# PLEOSDRAFT_1091506 – KOW domain-containing protein, Pleurotus ostreatus

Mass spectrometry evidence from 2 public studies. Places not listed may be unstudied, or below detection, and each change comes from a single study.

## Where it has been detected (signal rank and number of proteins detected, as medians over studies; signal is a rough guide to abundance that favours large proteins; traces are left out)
- cultured cells | #40 of 3500 (2 studies, 27 to 54)

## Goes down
- Pleurotus ostreatus mycelium grown in submerged culture; xylose only vs glucose only as carbon source: 2.1-fold (n=2)
- Pleurotus ostreatus mycelium grown in submerged culture; 30% glucose/70% xylose vs glucose only as carbon source: 2.1-fold (n=2)